Homo sapiens TUBA1C Tubulin alpha-1C chain (entries 1 to 244 of 979)

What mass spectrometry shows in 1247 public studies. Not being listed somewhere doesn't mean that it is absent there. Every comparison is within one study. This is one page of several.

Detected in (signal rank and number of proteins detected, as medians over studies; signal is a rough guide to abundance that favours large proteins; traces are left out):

- temporal lobe; no. 1 of 3800 (1 study)
- middle temporal gyrus; no. 1 of 3200 (1 study)
- OV81.2 cells; no. 2 of 7200 (1 study)
- MelJuSo cells; no. 2 of 6700 (1 study)
- dentate gyrus; no. 2 of 4900 (1 study)
- temporal cortex; no. 2 of 4300 (1 study)
- occipital cortex; no. 2 of 3800 (1 study)
- sensorimotor cortex; no. 2 of 3200 (1 study)
- medulloblastoma; no. 3 of 7200 (1 study)
- DU145 cells; no. 3 of 6000 (1 study)
- WaGa cells (Homo sapiens with Merkel cell polyomavirus); no. 3 of 4200 (1 study)
- QBI-293 cells; no. 4 of 7000 (1 study)
- iPSC-derived midbrain progenitor cells; no. 5 of 6700 (1 study)
- LX-2 cells; no. 6 of 7300 (2 studies, 2 to 9)
- parietal cortex; no. 4 of 3700 (1 study)
- A375R cells; no. 5 of 5600 (1 study)
- imBMEP-A cells; no. 4 of 3500 (1 study)
- iPSC-derived astrocytes (Homo sapiens with JC polyomavirus); no. 6 of 7600 (1 study)
- Panc 10.05 cells; no. 6 of 5500 (1 study)
- NCI-H660 cells; no. 8 of 9500 (1 study)
- hematopoietic stem cells; no. 5 of 3500 (1 study)
- choroid plexus organoids; no. 7 of 6300 (1 study)
- brain organoids (Homo sapiens with Oropouche virus); no. 7 of 5200 (1 study)
- CD8+ CAR-T cells; no. 8 of 6400 (1 study)
- BJ fibroblasts; no. 5 of 2500 (1 study)
- retina; no. 6 of 4100 (2 studies, 6 to 7)
- colon cancer cells; no. 8 of 6100 (1 study)
- OVCAR-8 cells; no. 8 of 6000 (3 studies, 8 to 61)
- HGEK-16 gingival keratinocytes (Homo sapiens with Aggregatibacter aphrophilus with Aggregatibacter actinomycetemcomitans); no. 6 of 3300 (1 study)
- HGEK-16 gingival keratinocytes (Homo sapiens with Aggregatibacter actinomycetemcomitans); no. 6 of 3300 (1 study)
- cardiac microtissue; no. 6 of 3300 (1 study)
- HGEK-16 gingival keratinocytes; no. 6 of 3100 (1 study)
- Mast97 cells; no. 11 of 8700 (1 study)
- HGEK-16 gingival keratinocytes (Homo sapiens with Aggregatibacter aphrophilus); no. 7 of 3300 (1 study)
- LM3 cells; no. 9 of 5300 (1 study)
- brainstem; no. 8 of 4000 (1 study)
- medulla oblongata; no. 7 of 2900 (1 study)
- pancreatic cancer cells; no. 11 of 7000 (2 studies, 4 to 18)
- SW1990 cells; no. 11 of 7000 (1 study)
- OPM-2 cells; no. 12 of 8100 (1 study)
- H4 neuroglioma cells; no. 8 of 3500 (1 study)
- LGG275 astrocytoma cells; no. 10 of 5300 (1 study)
- LM2 cells; no. 12 of 7400 (1 study)
- LP-1 cells; no. 13 of 8100 (1 study)
- iPSC-derived endothelial cells; no. 12 of 6700 (1 study)
- LNCaP cells; no. 12 of 6000 (7 studies, 3 to 1100)
- PC-3 and PC-3M cells; no. 8 of 2600 (1 study)
- coronary artery smooth muscle cells; no. 10 of 3600 (2 studies, 7 to 12)
- OECM-1 cells; no. 13 of 6700 (1 study)
- tumor pericytes; no. 12 of 5600 (1 study)
- KGN cells; no. 11 of 4100 (3 studies, 7 to 2100)
- bone marrow stromal stem cells; no. 11 of 3700 (1 study)
- H441 cells; no. 16 of 7600 (3 studies, 15 to 120)
- KBM-7 cells; no. 16 of 7500 (1 study)
- JHOC-5 cells; no. 16 of 6900 (2 studies, 10 to 21)
- Huh7 cells (Homo sapiens with Zika virus); no. 8 of 1800 (1 study)
- endometrium; no. 12 of 4000 (1 study)
- brain endothelial cells; no. 18 of 8500 (1 study)
- HCCLM3 cells; no. 15 of 5800 (1 study)
- A549 cells (Homo sapiens with Influenza A virus); no. 19 of 8600 (3 studies, 14 to 85)
- KM12 cells; no. 17 of 6700 (1 study)
- renal proximal tubular epithelial cells (Homo sapiens with BK polyomavirus); no. 18 of 7500 (1 study)
- meibomian gland carcinoma cells; no. 13 of 3800 (1 study)
- Huh7 cells (Homo sapiens with Poliovirus); no. 9 of 1800 (1 study)
- MAST109 cells; no. 20 of 8700 (1 study)
- lung endothelial cells; no. 20 of 8500 (1 study)
- kidney tubular epithelial cells; no. 21 of 9200 (1 study)
- renal proximal tubular epithelial cells; no. 19 of 7500 (1 study)
- BT12 cells; no. 11 of 2400 (1 study)
- kidney endothelial cells; no. 21 of 8500 (1 study)
- patient-derived tumoroids; no. 20 of 6600 (1 study)
- induced hepatocytes; no. 19 of 5900 (1 study)
- liver endothelial cells; no. 23 of 8400 (1 study)
- A549-ACE2 cells (Homo sapiens with Severe acute respiratory syndrome-related coronavirus); no. 19 of 5700 (1 study)
- gastric cancer cell lines; no. 22 of 7500 (1 study)
- KCNR cells; no. 24 of 8700 (1 study)
- cardiac endothelial cells; no. 24 of 8400 (1 study)
- HAP1 cells; no. 22 of 7000 (9 studies, middle half 7 to 470)
- HLE-B3 cells; no. 18 of 4600 (1 study)
- 22Rv1 cells; no. 19 of 5100 (7 studies, 5 to 3800)
- ovarian tumor; no. 23 of 7300 (3 studies, 18 to 2600)
- organotypic epidermis; no. 22 of 6700 (1 study)
- prostate cancer cells; no. 23 of 7100 (3 studies, 8 to 120)
- AMO-1 cells; no. 20 of 5300 (1 study)
- KM12C cells; no. 23 of 6800 (1 study)
- intermediate monocytes; no. 18 of 4100 (1 study)
- endothelial colony forming cells; no. 26 of 8300 (1 study)
- SiHa cells (Homo sapiens with Human papillomavirus type 16); no. 18 of 3900 (1 study)
- intestinal organoid monolayers (Homo sapiens with microbial community); no. 23 of 6300 (1 study)
- EGI-1 cells; no. 22 of 5800 (1 study)
- blood outgrowth endothelial cells; no. 27 of 8300 (1 study)
- breast tumor; no. 17 of 3200 (3 studies, 12 to 590)
- embryoid bodies; no. 21 of 4700 (1 study)
- motor cortex; no. 17 of 3000 (1 study)
- SGBS preadipocytes; no. 16 of 2600 (1 study)
- WI-38 cells; no. 16 of 2500 (1 study)
- urothelial cells (Homo sapiens with BK polyomavirus); no. 28 of 7500 (1 study)
- C-33 A cells; no. 12 of 1400 (1 study)
- hepatic progenitor cells; no. 19 of 3400 (1 study)
- Merkel cell carcinoma xenograft tumor (Homo sapiens with Mus musculus); no. 34 of 11000 (1 study)
- KM12SM cells; no. 27 of 6700 (1 study)
- NCI-H1568 cells; no. 28 of 7200 (1 study)
- urothelial cells; no. 29 of 7500 (1 study)
- SiHa cells; no. 13 of 1400 (1 study)
- skin tumor; no. 20 of 3500 (2 studies, 18 to 23)
- midbrain organoids; no. 28 of 6300 (1 study)
- OV231 cells; no. 30 of 7200 (1 study)
- ES-2 cells; no. 25 of 4800 (1 study)
- SK-MEL-2 cells; no. 30 of 6600 (1 study)
- HPNE cells; no. 19 of 2600 (2 studies, 11 to 27)
- Ramos cells; no. 25 of 4500 (5 studies, 9 to 960)
- NIH:OVCAR-3 cells; no. 27 of 4900 (1 study)
- craniopharyngioma; no. 24 of 3600 (1 study)
- A549 cells (Homo sapiens with Human adenovirus C serotype 5); no. 30 of 5600 (1 study)
- IGROV1 cells; no. 30 of 5200 (1 study)
- Huh7 cells (Homo sapiens with Dengue virus); no. 18 of 1800 (1 study)
- BT-20 cells; no. 38 of 8100 (1 study)
- CuFi-5 cells; no. 27 of 3700 (1 study)
- MEL202 R625G-DEG cells; no. 40 of 7900 (1 study)
- KURAMOCHI cells; no. 33 of 5100 (1 study)
- adrenal gland; no. 34 of 4900 (2 studies, 29 to 39)
- HMy2.C1R cells; no. 44 of 7700 (1 study)
- exocrine pancreas parenchyma; no. 39 of 5900 (1 study)
- CaOV3 cells; no. 38 of 5000 (1 study)
- HEL cells; no. 40 of 5500 (1 study)
- H1944 cells; no. 29 of 2700 (1 study)
- white matter; no. 35 of 3600 (3 studies, 8 to 2300)
- PEO1 cells; no. 48 of 6300 (1 study)
- oral squamous cell carcinoma; no. 41 of 4600 (1 study)
- ARPE-19 cells; no. 50 of 6600 (2 studies, 40 to 61)
- THP-1 macrophages; no. 41 of 4000 (8 studies, middle half 21 to 1100)
- K029A cells; no. 53 of 6600 (1 study)
- pancreatic islets; no. 45 of 4700 (1 study)
- liver microtissues; no. 24 of 1300 (1 study)
- OVSAHO cells; no. 47 of 5000 (1 study)
- intrahepatic cholangiocarcinoma cell lines; no. 35 of 2700 (1 study)
- pancreatic stroma; no. 50 of 5300 (1 study)
- breast; no. 56 of 6600 (2 studies, 32 to 80)
- ileal surface epithelium; no. 23 of 1100 (1 study)
- head and neck squamous cell carcinoma tumor; no. 70 of 9200 (1 study)
- anterior lens capsule; no. 56 of 5500 (1 study)
- bone marrow mesenchymal stem cells; no. 41 of 2900 (2 studies, 15 to 67)
- ileum; no. 47 of 3500 (1 study)
- SK-OV-3 cells; no. 56 of 4400 (4 studies, 11 to 3100)
- ovarian carcinoma; no. 57 of 4400 (1 study)
- LPS141 cells; no. 70 of 6600 (1 study)
- N/TERT keratinocytes; no. 59 of 4700 (1 study)
- appendix; no. 39 of 2000 (1 study)
- hepatocyte-like cells; no. 52 of 3300 (1 study)
- iPSC-derived cardioids; no. 67 of 4600 (1 study)
- prostate cancer organoids; no. 87 of 7100 (1 study)
- lung fibroblasts on scaffold; no. 21 of 390 (1 study)
- blood; no. 64 of 3400 (1 study)
- urothelial tumor cells; no. 67 of 3700 (1 study)
- oocytes; no. 49 of 1900 (1 study)
- carotid atherosclerotic plaque; no. 76 of 4400 (1 study)
- C3A cells; no. 71 of 3400 (1 study)
- OVCAR-3 cells; no. 110 of 7300 (3 studies, 7 to 1000)
- SK-BR-3 cells; no. 97 of 5600 (3 studies, 69 to 920)
- intracellular in epithelial cells (Pseudomonas aeruginosa with Homo sapiens); no. 86 of 4200 (1 study)
- VL-17A cells; no. 110 of 6100 (1 study)
- pleura; no. 100 of 5500 (1 study)
- bone marrow plasma cells; no. 88 of 3900 (1 study)
- anus; no. 71 of 2600 (1 study)
- A-498 cells; no. 100 of 5300 (2 studies, 30 to 180)
- left ventricle; no. 95 of 4300 (3 studies, 86 to 4200)
- urothelial tumoroids; no. 93 of 3800 (1 study)
- hippocampal graft (Homo sapiens with Mus musculus); no. 140 of 7600 (1 study)
- liver spheroids; no. 95 of 3700 (2 studies, 81 to 110)
- epithelial cells; no. 85 of 2900 (1 study)
- thyroid; no. 74 of 1900 (3 studies, 38 to 85)
- glioma stem cells; no. 140 of 7000 (3 studies, 4 to 5100)
- tumor; no. 140 of 6200 (1 study)
- K562 cells; no. 140 of 6100 (20 studies, middle half 13 to 590)
- SK-HEP-1 cells; no. 110 of 3600 (1 study)
- A673 cells; no. 140 of 5900 (2 studies, 9 to 280)
- mesangial cells; no. 160 of 6800 (1 study)
- seminal vesicle; no. 82 of 1800 (1 study)
- skull; no. 110 of 3300 (1 study)
- frontal cortex; no. 120 of 3700 (3 studies, 2 to 2000)
- melanoma; no. 170 of 7300 (3 studies, 31 to 1400)
- rectal cancer; no. 120 of 4000 (1 study)
- cytotrophoblast progenitor cells; no. 110 of 2900 (1 study)
- lymph node; no. 89 of 2000 (1 study)
- BPH1 cells; no. 81 of 1600 (1 study)
- HCT-15 cells; no. 160 of 5900 (2 studies, 8 to 310)
- dental pulp stem cells; no. 140 of 4400 (1 study)
- LS174T cells; no. 150 of 4700 (2 studies, 17 to 280)
- cerebral cortex; no. 170 of 6200 (2 studies, 32 to 320)
- Ishikawa cells; no. 160 of 5400 (2 studies, 42 to 280)
- adipocytes; no. 120 of 3000 (1 study)
- iPSC-derived neural stem cells; no. 90 of 1500 (1 study)
- stratum corneum; no. 140 of 3500 (1 study)
- trophectoderm-like cells; no. 230 of 8600 (1 study)
- Patu-T cells; no. 140 of 2800 (1 study)
- skin mast cells; no. 140 of 2900 (1 study)
- H292 cells; no. 110 of 1700 (1 study)
- iPSC-derived neural stem cells (Homo sapiens with Zika virus); no. 100 of 1500 (1 study)
- 143B cells; no. 180 of 4500 (1 study)
- Calu-3 cells (Homo sapiens with Severe acute respiratory syndrome coronavirus 2); no. 230 of 7400 (4 studies, 7 to 1500)
- iPSC-derived neural stem cells (Homo sapiens with Dengue virus); no. 100 of 1500 (1 study)
- triple-negative breast cancer cells; no. 130 of 2300 (1 study)
- low-grade serous ovarian cancer cells; no. 160 of 3400 (1 study)
- SNU-475 cells; no. 88 of 1000 (1 study)
- pluripotent stem cells; no. 210 of 5600 (1 study)
- blood platelets; no. 140 of 2600 (4 studies, 24 to 1100)
- intestine; no. 130 of 2200 (1 study)
- PANC-1 cells; no. 210 of 5300 (9 studies, middle half 39 to 400)
- spleen; no. 160 of 3200 (1 study)
- MDA-MB-231 cells; no. 190 of 4100 (38 studies, middle half 31 to 710)
- H1299 cells; no. 230 of 5900 (2 studies, 6 to 450)
- semen; no. 83 of 780 (1 study)
- uterine fluid; no. 150 of 2400 (1 study)
- articular chondrocytes; no. 190 of 4000 (2 studies, 84 to 300)
- UMRC-2 cells; no. 150 of 2400 (1 study)
- HepG2 cells; no. 240 of 6000 (20 studies, middle half 26 to 1200)
- SW480 cells; no. 260 of 6500 (9 studies, middle half 46 to 470)
- hESC-derived organoids; no. 280 of 7200 (1 study)
- AsPC-1 cells; no. 210 of 4000 (3 studies, 17 to 480)
- iPSC-derived midbrain dopaminergic neurons; no. 280 of 6800 (2 studies, 240 to 330)
- CHME3 cells; no. 210 of 3800 (1 study)
- keratinocytes; no. 220 of 4000 (5 studies, 23 to 1100)
- cardiac fibroblasts; no. 200 of 3200 (2 studies, 9 to 390)
- HEK293A cells; no. 240 of 4400 (1 study)
- epidermal keratinocytes; no. 170 of 2100 (2 studies, 140 to 200)
- ECRF24 cells; no. 210 of 3300 (1 study)
- SW620 cells; no. 260 of 5000 (6 studies, 18 to 700)
- SK-MEL-239 cells; no. 250 of 4700 (1 study)
- HUVEC; no. 310 of 6500 (5 studies, 13 to 2000)
- AGS cells; no. 280 of 5300 (3 studies, 210 to 1300)
- iPSC-derived macrophages; no. 330 of 7200 (2 studies, 14 to 640)
- carotid artery; no. 180 of 2200 (1 study)
- olfactory bulb; no. 210 of 3000 (2 studies, 7 to 420)
- mature monocyte-derived dendritic cells (Homo sapiens with human herpesvirus 2); no. 240 of 3800 (1 study)
- BJ-5ta cells; no. 320 of 6400 (1 study)
- myocardium; no. 210 of 2800 (1 study)
- HUVEC-CS cells; no. 310 of 5900 (1 study)
- ACHN cells; no. 240 of 3400 (1 study)
- mature monocyte-derived dendritic cells; no. 250 of 3800 (1 study)
- follicular fluid; no. 130 of 980 (1 study)
- synovial membrane; no. 340 of 7000 (1 study)
- tonsil; no. 250 of 3600 (2 studies, 73 to 420)
- mature monocyte-derived dendritic cells (Homo sapiens with human herpesvirus 1); no. 260 of 3800 (1 study)
- hTERT RPE-1 cells; no. 380 of 7800 (2 studies, 14 to 740)